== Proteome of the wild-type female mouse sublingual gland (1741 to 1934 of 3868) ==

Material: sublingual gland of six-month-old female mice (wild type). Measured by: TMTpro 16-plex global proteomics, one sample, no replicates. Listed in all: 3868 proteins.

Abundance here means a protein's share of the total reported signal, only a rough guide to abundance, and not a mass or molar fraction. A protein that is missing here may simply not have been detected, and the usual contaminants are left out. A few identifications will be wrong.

rank	gene name	description	amount (ppm)
1741	Rabl6	Rab-like protein 6	84
1742	Cd82	CD82 antigen	84
1743	Sorbs3	Vinexin	83
1744	Stoml2	Stomatin-like protein 2, mitochondrial	83
1745	Ptgr3	Prostaglandin reductase-3	83
1746	Farp2	FERM, ARHGEF and pleckstrin domain-containing protein 2	83
1747	Vamp8	Vesicle-associated membrane protein 8	83
1748	Spag9	C-Jun-amino-terminal kinase-interacting protein 4	83
1749	Eif4e	Eukaryotic translation initiation factor 4E	83
1750	Mecp2	Methyl-CpG-binding protein 2	83
1751	Usp7	Ubiquitin carboxyl-terminal hydrolase 7	82
1752	Pdlim7	PDZ and LIM domain protein 7	82
1753	Nsun2	RNA cytosine C(5)-methyltransferase NSUN2	82
1754	F2	Prothrombin	82
1755	Itih4	Inter alpha-trypsin inhibitor, heavy chain 4	82
1756	Larp1	La-related protein 1	82
1757	Prkag1	5'-AMP-activated protein kinase subunit gamma-1	82
1758	Lgmn	Legumain	82
1759	Chmp2a	Charged multivesicular body protein 2a	82
1760	Arfgef1	Brefeldin A-inhibited guanine nucleotide-exchange protein 1	81
1761	Pabpn1	Polyadenylate-binding protein 2	81
1762	Ptrh2	Peptidyl-tRNA hydrolase 2, mitochondrial	81
1763	Scly	Selenocysteine lyase	80
1764	Zc3hav1	Zinc finger CCCH-type antiviral protein 1	80
1765	Tmem165	Putative divalent cation/proton antiporter TMEM165	80
1766	Ndufc2	NADH dehydrogenase [ubiquinone] 1 subunit C2	80
1767	Esyt2	Extended synaptotagmin-2	80
1768	Uba6	Ubiquitin-like modifier-activating enzyme 6	80
1769	Klhdc7a	Kelch domain-containing protein 7A	80
1770	Dglucy	D-glutamate cyclase, mitochondrial	80
1771	Fech	Ferrochelatase, mitochondrial	80
1772	Tor1aip1	Torsin-1A-interacting protein 1	80
1773	Msra	Mitochondrial peptide methionine sulfoxide reductase	80
1774	Gcc1	GRIP and coiled-coil domain-containing protein 1	79
1775	Klc3	Kinesin light chain 3	79
1776	Agt	Angiotensinogen	79
1777	Slc35a1	CMP-sialic acid transporter	79
1778	Eif3m	Eukaryotic translation initiation factor 3 subunit M	79
1779	Atp6v1f	V-type proton ATPase subunit F	79
1780	As3mt	Arsenite methyltransferase	79
1781	Zranb2	Zinc finger Ran-binding domain-containing protein 2	79
1782	Cryz	Quinone oxidoreductase	79
1783	Hsdl1	Inactive hydroxysteroid dehydrogenase-like protein 1	79
1784	Rabl3	Rab-like protein 3	78
1785	Myo18a	Unconventional myosin-XVIIIa	78
1786	Ssbp1	Single-stranded DNA-binding protein, mitochondrial	78
1787	Arfgef3	Brefeldin A-inhibited guanine nucleotide-exchange protein 3	78
1788	Pafah1b2	Platelet-activating factor acetylhydrolase IB subunit alpha2	78
1789	Oplah	5-oxoprolinase	78
1790	Mcts1	Malignant T-cell-amplified sequence 1	78
1791	Ctsc	Dipeptidyl peptidase 1	78
1792	Cdv3	Protein CDV3	78
1793	Bclaf1	Bcl-2-associated transcription factor 1	78
1794	Lsm8	U6 snRNA-associated Sm-like protein LSm8	77
1795	Magt1	Dolichyl-diphosphooligosaccharide--protein glycosyltransferase subunit MAGT1	77
1796	Supt16h	FACT complex subunit SPT16	77
1797	Wdr37	WD repeat-containing protein 37	77
1798	Get3	ATPase GET3	77
1799	Qsox1	Sulfhydryl oxidase 1	77
1800	Rae1	mRNA export factor	77
1801	Larp4	La-related protein 4	77
1802	Vps45	Vacuolar protein sorting-associated protein 45	77
1803	Aacs	Acetoacetyl-CoA synthetase	77
1804	Pakap	PALM2-AKAP2 fusion protein	77
1805	Sirt2	NAD-dependent protein deacetylase sirtuin-2	77
1806	Arf6	ADP-ribosylation factor 6	77
1807	Pex19	Peroxisomal biogenesis factor 19	76
1808	Nop58	Nucleolar protein 58	76
1809	Nptn	Neuroplastin	76
1810	Cog2	Conserved oligomeric Golgi complex subunit 2	76
1811	Add3	Gamma-adducin	76
1812	Mgat2	Alpha-1,6-mannosyl-glycoprotein 2-beta-N-acetylglucosaminyltransferase	76
1813	Arpin	Arpin	76
1814	Igbp1	Immunoglobulin-binding protein 1	76
1815	Pds5a	Sister chromatid cohesion protein PDS5 homolog A	76
1816	Tmem63a	Mechanosensitive cation channel TMEM63A	76
1817	Snx9	Sorting nexin-9	76
1818	Ubqln1	Ubiquilin-1	76
1819	Pdlim4	PDZ and LIM domain protein 4	76
1820	Pdcd10	Programmed cell death protein 10	76
1821	Slirp	SRA stem-loop-interacting RNA-binding protein, mitochondrial	76
1822	Mpc1	Mitochondrial pyruvate carrier 1	76
1823	Lgals3	Galectin-3	75
1824	Vps26a	Vacuolar protein sorting-associated protein 26A	75
1825	Lsm3	U6 snRNA-associated Sm-like protein LSm3	75
1826	Man2c1	Alpha-mannosidase 2C1	75
1827	Tacc2	Transforming acidic coiled-coil-containing protein 2	75
1828	Slc25a35	Solute carrier family 25 member 35	75
1829	Nceh1	Neutral cholesterol ester hydrolase 1	75
1830	Sumo1	Small ubiquitin-related modifier 1	75
1831	Birc6	Dual E2 ubiquitin-conjugating enzyme/E3 ubiquitin-protein ligase BIRC6	75
1832	Faf2	FAS-associated factor 2	75
1833	Impdh1	Inosine-5'-monophosphate dehydrogenase 1	75
1834	Ndufb8	NADH dehydrogenase [ubiquinone] 1 beta subcomplex subunit 8, mitochondrial	75
1835	Csnk2a1	Casein kinase II subunit alpha	75
1836	Timm8b	Mitochondrial import inner membrane translocase subunit Tim8 B	75
1837	Prpf6	Pre-mRNA-processing factor 6	74
1838	Mycbp	c-Myc-binding protein	74
1839	Vmac	Vimentin-type intermediate filament-associated coiled-coil protein	74
1840	Abcd3	ATP-binding cassette sub-family D member 3	74
1841	Q6PIU9	Uncharacterized protein FLJ45252 homolog	74
1842	Cdc42bpb	Serine/threonine-protein kinase MRCK beta	74
1843	Tmem109	Voltage-gated monoatomic cation channel TMEM109	74
1844	Mybbp1a	Myb-binding protein 1A	74
1845	Ndufa3	NADH dehydrogenase [ubiquinone] 1 alpha subcomplex subunit 3	74
1846	C1galt1c1	C1GALT1-specific chaperone 1	74
1847	C4b	Complement C4-B	74
1848	Picalm	Phosphatidylinositol-binding clathrin assembly protein	74
1849	Kpna3	Importin subunit alpha-4	74
1850	Sart3	Spliceosome associated factor 3, U4/U6 recycling protein	74
1851	Hdac2	Histone deacetylase 2	73
1852	Nploc4	Nuclear protein localization protein 4 homolog	73
1853	Isca2	Iron-sulfur cluster assembly 2 homolog, mitochondrial	73
1854	Gls	Glutaminase kidney isoform, mitochondrial	73
1855	Rab4a	Ras-related protein Rab-4A	73
1856	Hsbp1	Heat shock factor-binding protein 1	73
1857	Slc35b2	Adenosine 3'-phospho 5'-phosphosulfate transporter 1	73
1858	Acot7	Cytosolic acyl coenzyme A thioester hydrolase	73
1859	Tm9sf1	Transmembrane 9 superfamily member 1	73
1860	Fmo2	Dimethylaniline monooxygenase [N-oxide-forming] 2	73
1861	Gltp	Glycolipid transfer protein	73
1862	Iah1	Isoamyl acetate-hydrolyzing esterase 1 homolog	73
1863	Bag1	BAG family molecular chaperone regulator 1	73
1864	Arhgef1	Rho guanine nucleotide exchange factor 1	73
1865	Col4a1	Collagen alpha-1(IV) chain	73
1866	Col18a1	Collagen alpha-1(XVIII) chain	73
1867	Lsm2	U6 snRNA-associated Sm-like protein LSm2	72
1868	Rbp1	Retinol-binding protein 1	72
1869	Ufd1	Ubiquitin recognition factor in ER-associated degradation protein 1	72
1870	Rer1	Protein RER1	72
1871	Nup210	Nuclear pore membrane glycoprotein 210	72
1872	Fadd	FAS-associated death domain protein	72
1873	Plbd2	Putative phospholipase B-like 2	72
1874	Pbdc1	Protein PBDC1	72
1875	Emd	Emerin	72
1876	Kyat1	Kynurenine--oxoglutarate transaminase 1	72
1877	Myef2	Myelin expression factor 2	72
1878	Eno3	Beta-enolase	72
1879	P03987	Ig gamma-3 chain C region	71
1880	Coasy	Bifunctional coenzyme A synthase	71
1881	Eif3k	Eukaryotic translation initiation factor 3 subunit K	71
1882	Lztfl1	Leucine zipper transcription factor-like protein 1	71
1883	Efhd2	EF-hand domain-containing protein D2	71
1884	Prpf31	U4/U6 small nuclear ribonucleoprotein Prp31	71
1885	F11r	Junctional adhesion molecule A	71
1886	Flot1	Flotillin-1	71
1887	Gimap4	GTPase IMAP family member 4	71
1888	Nt5c3a	Cytosolic 5'-nucleotidase 3A	71
1889	Il16	Pro-interleukin-16	71
1890	Nck2	Cytoplasmic protein NCK2	71
1891	Aarsd1	Alanyl-tRNA editing protein Aarsd1	71
1892	Bag5	BAG family molecular chaperone regulator 5	71
1893	Fahd2a	Oxaloacetate tautomerase Fahd2a, mitochondrial	70
1894	Akap12	A-kinase anchor protein 12	70
1895	Stxbp3	Syntaxin-binding protein 3	70
1896	Sptb	Spectrin beta chain, erythrocytic	70
1897	Psmd7	26S proteasome non-ATPase regulatory subunit 7	70
1898	Tgfb1i1	Transforming growth factor beta-1-induced transcript 1 protein	70
1899	U2af1	Splicing factor U2AF 35 kDa subunit	70
1900	Ago2	Protein argonaute-2	70
1901	Fam98b	Protein FAM98B	70
1902	Nhlrc2	NHL repeat-containing protein 2	70
1903	Wbp11	WW domain-binding protein 11	70
1904	Ppp1cb	Serine/threonine-protein phosphatase PP1-beta catalytic subunit	70
1905	Colgalt1	Procollagen galactosyltransferase 1	70
1906	Vps25	Vacuolar protein-sorting-associated protein 25	70
1907	Mesd	LRP chaperone MESD	70
1908	Sdf4	45 kDa calcium-binding protein	69
1909	Tuba1c	Tubulin alpha-1C chain	69
1910	Slk	STE20-like serine/threonine-protein kinase	69
1911	Cox6a1	Cytochrome c oxidase subunit 6A1, mitochondrial	69
1912	Sh2d4a	SH2 domain-containing protein 4A	69
1913	Agfg1	Arf-GAP domain and FG repeat-containing protein 1	69
1914	Cnn2	Calponin-2	69
1915	Gdpd1	Lysophospholipase D GDPD1	69
1916	Itih1	Inter-alpha-trypsin inhibitor heavy chain H1	69
1917	Sh3gl1	Endophilin-A2	69
1918	Ephx2	Bifunctional epoxide hydrolase 2	69
1919	Acot9	Acyl-coenzyme A thioesterase 9, mitochondrial	69
1920	Aldh3a1	Aldehyde dehydrogenase, dimeric NADP-preferring	69
1921	Selenoo	Protein adenylyltransferase SelO, mitochondrial	68
1922	Coro7	Coronin-7	68
1923	Abhd11	sn-1-specific diacylglycerol lipase ABHD11	68
1924	Qsox2	Sulfhydryl oxidase 2	68
1925	Fdps	Farnesyl pyrophosphate synthase	68
1926	Pik3ap1	Phosphoinositide 3-kinase adapter protein 1	68
1927	Odr4	Protein odr-4 homolog	68
1928	Tomm34	Mitochondrial import receptor subunit TOM34	68
1929	Fuom	Fucose mutarotase	68
1930	Prorsd1	Prolyl-tRNA synthetase associated domain-containing protein 1	68
1931	Enpp3	Ectonucleotide pyrophosphatase/phosphodiesterase family member 3	68
1932	Aprt	Adenine phosphoribosyltransferase	68
1933	Itih2	Inter-alpha-trypsin inhibitor heavy chain H2	68
1934	Atp6v1d	V-type proton ATPase subunit D	67